# Hydrophobic metabolites in raw Kabuli chickpea (Cicer arietinum) seeds

Dry Kabuli chickpeas bought at grocery stores were freeze-dried and ground to powder without cooking. The powder was analysed by reversed-phase liquid chromatography–mass spectrometry in positive ion mode, which favours lipids, sterols and other non-polar compounds.

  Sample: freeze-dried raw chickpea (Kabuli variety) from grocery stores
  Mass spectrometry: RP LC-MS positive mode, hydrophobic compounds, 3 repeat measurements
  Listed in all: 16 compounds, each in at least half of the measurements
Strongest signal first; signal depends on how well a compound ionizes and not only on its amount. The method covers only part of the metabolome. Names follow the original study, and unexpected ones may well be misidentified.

1. gamma-Tocopherol or beta-Tocopherol
2. beta-Sitosterol
3. PG 16:0_18:2
4. PA 18:2_18:2 (tentative)
5. PA 16:0_18:2 (tentative)
6. delta-Tocopherol
7. PA 18:1_18:2 (tentative)
8. DGDG 18:2_18:2 (tentative)
9. PG 16:0_18:1
10. Dehydrophytosphingosine (tentative)
11. Campesterol
12. Stigmastadienone
13. PA 16:0_18:1
14. PG 18:0_18:2 (tentative)
15. Stigmasterol
16. Heme

Gamma- or beta-tocopherol leads the list, far above the rest, followed by beta-sitosterol; campesterol, stigmasterol and delta-tocopherol are also present. Most of the glycerolipids are phosphatidic acids and phosphatidylglycerols carrying linoleate (18:2). Phosphatidic acid can be generated by phospholipase D after tissue disruption, so its level may partly reflect handling.